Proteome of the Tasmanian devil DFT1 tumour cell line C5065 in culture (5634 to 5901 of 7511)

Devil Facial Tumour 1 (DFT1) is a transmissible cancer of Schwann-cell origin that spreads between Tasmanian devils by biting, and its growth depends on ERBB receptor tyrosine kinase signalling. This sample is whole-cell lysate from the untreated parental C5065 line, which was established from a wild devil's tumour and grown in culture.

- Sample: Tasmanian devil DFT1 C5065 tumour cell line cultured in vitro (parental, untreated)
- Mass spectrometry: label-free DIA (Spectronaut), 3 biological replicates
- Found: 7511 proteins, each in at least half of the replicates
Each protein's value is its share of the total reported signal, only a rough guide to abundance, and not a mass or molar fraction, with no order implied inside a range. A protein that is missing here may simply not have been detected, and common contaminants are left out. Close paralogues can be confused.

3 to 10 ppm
- tRNA (uracil(54)-C(5))-methyltransferase (A0A7N4NNW7)
- FA complementation group F (A0A7N4NUW8)
- receptor protein-tyrosine kinase (A0A7N4NV98)
- Hormone-sensitive lipase N-terminal domain-containing protein (A0A7N4NY57)
- Microtubule associated protein 1A (A0A7N4P176)
- Uncharacterized protein (A0A7N4PBM8)
- PDZ domain-containing protein (A0A7N4PE29)
- BAR domain-containing protein (A0A7N4PSK3)
- Cyclin-dependent kinases regulatory subunit (A0A7N4V7Z2)
- Abhydrolase domain containing 5, lysophosphatidic acid acyltransferase (ABHD5)
- F5/8 type C domain-containing protein (AEBP1)
- AF4/FMR2 family member 4 (AFF4)
- AlkB homolog 4, lysine demethylase (ALKBH4)
- Alkylated DNA repair protein alkB homolog 8 (ALKBH8)
- Antagonist of mitotic exit network 1 homolog (AMN1)
- Ankyrin repeat domain containing 50 (ANKRD50)
- Anthrax toxin receptor (ANTXR2)
- Amyloid beta precursor protein binding family A member 2 (APBA2)
- Rho GTPase activating protein 27 (ARHGAP27)
- Rho GTPase activating protein 39 (ARHGAP39)
- AT-rich interaction domain 4B (ARID4B)
- Ankyrin repeat and SOCS box containing 7 (ASB7)
- Asteroid homolog 1 (ASTE1)
- Autophagy related 16 like 2 (ATG16L2)
- Ataxin 1 like (ATXN1L)
- receptor protein-tyrosine kinase (AXL)
- ubiquitinyl hydrolase 1 (BAP1)
- Bardet-Biedl syndrome 2 protein homolog (BBS2)
- Bcl-2 Bcl-2 homology region 1-3 domain-containing protein (BCL2L10)
- BCLAF1 and THRAP3 family member 3 (BCLAF3)
- Bridge-like lipid transfer protein family member 2 (BLTP2)
- UHRF1 binding protein 1 (BLTP3A)
- Chromosome 12 open reading frame 4 (C12orf4)
- Ashwin (C2orf49)
- Chromosome 7 open reading frame 25 (C7orf25)
- Capping protein regulator and myosin 1 linker 1 (CARMIL1)
- Coiled-coil domain containing 106 (CCDC106)
- Cyclin L1 (CCNL1)
- Cyclin Y (CCNY)
- CDK5 regulatory subunit associated protein 1 (CDK5RAP1)
- Chromo domain-containing protein (CDYL)
- Mif2/CENP-C cupin domain-containing protein (CENPC)
- Centromere protein S (CENPS)
- CHCH domain-containing protein (CHCHD1)
- Hexosyltransferase (CHPF2)
- Chloride channel protein (CLCN7)
- CKLF like MARVEL transmembrane domain containing 3 (CMTM3)
- Nuclear envelope phosphatase-regulatory subunit 1 (CNEP1R1)
- CNKSR family member 3 (CNKSR3)
- poly(A)-specific ribonuclease (CNOT6)
- COMM domain-containing protein (COMMD6)
- Cytochrome c oxidase assembly protein COX16 homolog, mitochondrial (COX16)
- Cytochrome c oxidase assembly factor COX18 (COX18)
- Cytoplasmic polyadenylation element binding protein 4 (CPEB4)
- Hexosyltransferase (CSGALNACT2)
- non-specific serine/threonine protein kinase (CSNK1G1)
- CUE domain containing 1 (CUEDC1)
- DCN1-like protein (DCUN1D3)
- DENN domain containing 2B (DENND2B)
- Diacylglycerol kinase (DGKA)
- Diacylglycerol kinase (DGKZ)
- Endoribonuclease Dicer (DICER1)
- DnaJ heat shock protein family (Hsp40) member B5 (DNAJB5)
- DnaJ heat shock protein family (Hsp40) member C17 (DNAJC17)
- DnaJ heat shock protein family (Hsp40) member C6 (DNAJC6)
- Deoxynucleotidyltransferase terminal-interacting protein 1 (DNTTIP1)
- Dedicator of cytokinesis 6 (DOCK6)
- Docking protein 1 (DOK1)
- UDP-N-acetylglucosamine--dolichyl-phosphate N-acetylglucosaminephosphotransferase (DPAGT1)
- Dishevelled segment polarity protein 2 (DVL2)
- Cytoplasmic dynein 2 light intermediate chain 1 (DYNC2LI1)
- EGF like domain multiple 8 (EGFL8)
- ETS transcription factor ELK3 (ELK3)
- Epoxide hydrolase (EPHX1)
- Epoxide hydrolase 4 (EPHX4)
- ETS variant transcription factor 6 (ETV6)
- Exostosin like glycosyltransferase 3 (EXTL3)
- Family with sequence similarity 177 member A1 (FAM177A1)
- Family with sequence similarity 210 member B (FAM210B)
- FAT atypical cadherin 1 (FAT1)
- Filamin A interacting protein 1 like (FILIP1L)
- Alpha-ketoglutarate-dependent dioxygenase FTO (FTO)
- Transcription initiation factor IIF subunit alpha (G3VB80)
- Regulator of microtubule dynamics 2 (G3VEH0)
- GCF C-terminal domain-containing protein (G3VKY6)
- CARD domain-containing protein (G3VVL9)
- Lipid droplet-associated hydrolase (G3VXC6)
- Uncharacterized protein (G3WA88)
- Granule associated Rac and RHOG effector 1 (GARRE1)
- Glucose-fructose oxidoreductase domain containing 2 (GFOD2)
- G kinase anchoring protein 1 (GKAP1)
- Glycosyltransferase 1 domain containing 1 (GLT1D1)
- G-patch domain containing 1 (GPATCH1)
- GPN-loop GTPase (GPN1)
- G protein-coupled receptor kinase (GRK3)
- General transcription factor IIIC subunit 5 (GTF3C5)
- HECT domain and ankyrin repeat containing E3 ubiquitin protein ligase 1 (HACE1)
- HAUS augmin like complex subunit 1 (HAUS1)
- HAUS augmin-like complex subunit 6 N-terminal domain-containing protein (HAUS6)
- Helicase, lymphoid specific (HELLS)
- Checkpoint protein HUS1 (HUS1)
- Interferon related developmental regulator 2 (IFRD2)
- Intraflagellar transport 140 (IFT140)
- IkappaB kinase (IKBKB)
- Fibronectin type-III domain-containing protein (IL13RA1)
- Kinase (IP6K1)
- Integral membrane protein 2 (ITM2C)
- Inositol-tetrakisphosphate 1-kinase (ITPK1)
- Putative monooxygenase p33MONOX (KIAA1191)
- Kinesin family member 15 (KIF15)
- Kinesin family member 1B (KIF1B)
- Kelch domain containing 2 (KLHDC2)
- Kelch-like protein 21 (KLHL21)
- La ribonucleoprotein 6, translational regulator (LARP6)
- Large tumor suppressor kinase 1 (LATS1)
- RAS like family 11 member A (LOC100913555)
- BRCT domain-containing protein (LOC100913881)
- Cyclin-dependent kinases regulatory subunit (LOC100915745)
- tRNA 4-demethylwyosine synthase (AdoMet-dependent) (LOC100918039)
- carbonic anhydrase (LOC100918971)
- Activator of basal transcription 1 (LOC100923033)
- DNA-directed RNA polymerases I and III subunit RPAC2 (LOC100926318)
- Protein kinase domain-containing protein (LOC100927409)
- E3 ubiquitin-protein ligase (LOC100929620)
- Uncharacterized protein (LOC100930252)
- F-box protein 6 (LOC100930430)
- Fibronectin type-III domain-containing protein (LOC100932920)
- Golgi integral membrane protein 4 (LOC100935211)
- Transmembrane protein 176B (LOC100935414)
- Uncharacterized protein (LOC111718933)
- Acyl-CoA thioesterase 6 (LOC116419022)
- Lysophosphatidic acid receptor 1 (LPAR1)
- Phospholipid/glycerol acyltransferase domain-containing protein (LPCAT4)
- Lysophosphatidylglycerol acyltransferase 1 (LPGAT1)
- phosphatidate phosphatase (LPIN3)
- Leucine rich repeat containing 45 (LRRC45)
- Tyrosine-protein kinase (LYN)
- MAP kinase-activating death domain protein (MADD)
- Alpha-mannosidase (MAN2A2)
- alpha-mannosidase (MAN2C1)
- Target of rapamycin complex 2 subunit MAPKAP1 (MAPKAP1)
- Mediator of RNA polymerase II transcription subunit 13 (MED13)
- Mediator of RNA polymerase II transcription subunit 18 (MED18)
- Mediator of RNA polymerase II transcription subunit 19 (MED19)
- tRNA N(3)-methylcytidine methyltransferase (METTL2A)
- Alpha-1,3-mannosyl-glycoprotein 2-beta-N-acetylglucosaminyltransferase (MGAT1)
- Mitochondrial elongation factor 1 (MIEF1)
- Microtubule interacting and trafficking domain containing 1 (MITD1)
- DNA mismatch repair protein S5 domain-containing protein (MLH1)
- Adenylyltransferase and sulfurtransferase MOCS3 (MOCS3)
- CW-type domain-containing protein (MORC2)
- M-phase phosphoprotein 6 (MPHOSPH6)
- Mitochondrial ribosomal protein L38 (MRPL38)
- Large ribosomal subunit protein mL44 (MRPL44)
- Myocardin related transcription factor B (MRTFB)
- MSL complex subunit 1 (MSL1)
- Myotubularin related protein 10 (MTMR10)
- Myotubularin related protein 14 (MTMR14)
- Myosin IE (MYO1E)
- NGFI-A binding protein 1 (NAB1)
- Olduvai domain-containing protein (NBPF7)
- Neural cell adhesion molecule 1 (NCAM1)
- Nuclear envelope integral membrane protein 2 (NEMP2)
- Nischarin (NISCH)
- DM10 domain-containing protein (NME7)
- N-myc and STAT interactor (NMI)
- 5'-nucleotidase (NT5C3A)
- Cytosolic Fe-S cluster assembly factor NUBP1 (NUBP1)
- 2-oxoglutarate and iron dependent oxygenase domain containing 3 (OGFOD3)
- Oxysterol-binding protein (OSBPL3)
- Organic solute carrier partner 1 (OSCP1)
- Palladin, cytoskeletal associated protein (PALLD)
- PCNA-associated factor (PCLAF)
- Platelet-derived growth factor receptor-like protein (PDGFRL)
- GPI ethanolamine phosphate transferase 2 (PIGG)
- Protein kinase, membrane associated tyrosine/threonine 1 (PKMYT1)
- Phosphoinositide phospholipase C (PLCD1)
- Pleckstrin homology and RhoGEF domain containing G4 (PLEKHG4)
- Pleckstrin homology domain containing O2 (PLEKHO2)
- Serine/threonine-protein kinase PLK (PLK1)
- Sema domain-containing protein (PLXNB1)
- Phosphomannomutase (PMM1)
- Patatin like phospholipase domain containing 2 (PNPLA2)
- pyridoxal 5'-phosphate synthase (PNPO)
- DNA polymerase alpha subunit B (POLA2)
- DNA polymerase iota (POLI)
- DNA-directed RNA polymerase (POLRMT)
- Protein kinase AMP-activated non-catalytic subunit beta 1 (PRKAB1)
- Protein tyrosine phosphatase mitochondrial 1 (PTPMT1)
- Apoptosis-associated speck-like protein containing a CARD (PYCARD)
- RalA binding protein 1 (RALBP1)
- RNA binding protein, mRNA processing factor 2 (RBPMS2)
- Kazal-like domain-containing protein (RECK)
- Reticulophagy regulator family member 2 (RETREG2)
- Reticulophagy regulator family member 3 (RETREG3)
- Regulatory factor X2 (RFX2)
- Protein RIC1 homolog (RIC1)
- RAD50 interactor 1 (RINT1)
- non-specific serine/threonine protein kinase (RIOK2)
- Round spermatid basic protein 1 (RSBN1)
- Replication termination factor 2 (RTF2)
- RanBP2-type domain-containing protein (RYBP)
- Selenoprotein S (SELENOS)
- Secretion regulating guanine nucleotide exchange factor (SERGEF)
- [histone H3]-lysine(36) N-trimethyltransferase (SETD2)
- RUN and TBC1 domain-containing protein 3 (SGSM3)
- SID1 transmembrane family member 2 (SIDT2)
- Solute carrier family 26 member 6 (SLC26A6)
- Solute carrier family 29 member 3 (SLC29A3)
- Solute carrier family 35 member B1 (SLC35B1)
- Small integral membrane protein 5 (SMIM5)
- Small nuclear ribonucleoprotein U11/U12 subunit 48 (SNRNP48)
- Sorting nexin 11 (SNX11)
- Sorting nexin 16 (SNX16)
- Sorbin and SH3 domain containing 3 (SORBS3)
- Sortilin related VPS10 domain containing receptor 1 (SORCS1)
- SOS Ras/Rac guanine nucleotide exchange factor 1 (SOS1)
- Signal peptide peptidase like 2B (SPPL2B)
- 3-oxo-5-alpha-steroid 4-dehydrogenase (SRD5A1)
- ST3 beta-galactoside alpha-2,3-sialyltransferase 2 (ST3GAL2)
- Syntaxin 2 (STX2)
- phosphoinositide 5-phosphatase (SYNJ2)
- Transforming acidic coiled-coil-containing protein C-terminal domain-containing protein (TACC3)
- TRAF family member associated NFKB activator (TANK)
- TBC1 domain family member 12 (TBC1D12)
- TBC1 domain family member 7 (TBC1D7)
- TBC1 domain containing kinase (TBCK)
- Transcription factor 25 (TCF25)
- Endonuclease/exonuclease/phosphatase domain-containing protein (TDP2)
- Terminal nucleotidyltransferase 4B (TENT4B)
- Testis expressed 14, intercellular bridge forming factor (TEX14)
- Transforming growth factor beta receptor associated protein 1 (TGFBRAP1)
- Transmembrane protein 231 (TMEM231)
- Transmembrane protein 39A (TMEM39A)
- Transmembrane protein 53 (TMEM53)
- Torsin family 3 member A (TOR3A)
- non-specific serine/threonine protein kinase (TP53RK)
- Translocating chain-associated membrane protein (TRAM2)
- TRAPP II complex TRAPPC10 C-terminal domain-containing protein (TRAPPC10)
- Thyroid hormone receptor interactor 6 (TRIP6)
- TSC22 domain family member 4 (TSC22D4)
- Tetratricopeptide repeat domain 17 (TTC17)
- Tetratricopeptide repeat domain 39C (TTC39C)
- Transcription termination factor 2 (TTF2)
- Protein tweety homolog (TTYH2)
- Thymidylate synthase (TYMS)
- UDP-N-acetylglucosamine pyrophosphorylase 1 like 1 (UAP1L1)
- Ubiquitin-associated domain-containing protein 1 (UBAC1)
- Ubiquitin conjugating enzyme E2 J1 (UBE2J1)
- Ubiquitin protein ligase E3 component n-recognin 7 (UBR7)
- Ubiquitin domain containing 2 (UBTD2)
- Ubiquitin carboxyl-terminal hydrolase (USP13)
- Ubiquitin carboxyl-terminal hydrolase (USP46)
- V-set and immunoglobulin domain containing 10 (VSIG10)
- von Willebrand factor (VWF)
- WD repeat-containing protein 89 (WDR89)
- WAS/WASL interacting protein family member 2 (WIPF2)
- non-specific serine/threonine protein kinase (WNK4)
- Ubiquitin thioesterase OTU (YOD1)
- YTH domain-containing family protein (YTHDF1)
- Zinc finger and BTB domain containing 2 (ZBTB2)
- Zyg-11 related cell cycle regulator (ZER1)
- Zinc finger AN1-type containing 3 (ZFAND3)
- Putative zinc-finger domain-containing protein (ZFC3H1)
- Zinc finger homeobox 3 (ZFHX3)
- Zinc finger FYVE-type containing 1 (ZFYVE1)
- C2H2-type domain-containing protein (ZNF22)
- Zinc finger protein 512B (ZNF512B)